## Felis catus RAB11B RAB11B, member RAS onco family [M3WM66]

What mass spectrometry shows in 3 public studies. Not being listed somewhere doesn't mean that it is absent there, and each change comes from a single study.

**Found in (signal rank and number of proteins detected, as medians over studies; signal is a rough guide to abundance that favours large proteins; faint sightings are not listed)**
oocytes [rank 140 of 3200 (1 study)]
adipose tissue [rank 80 of 350 (1 study)]
connective tissue [rank 250 of 1800 (1 study)]
blood serum [rank 330 of 1600 (1 study)]
skeletal muscle [rank 620 of 2100 (1 study)]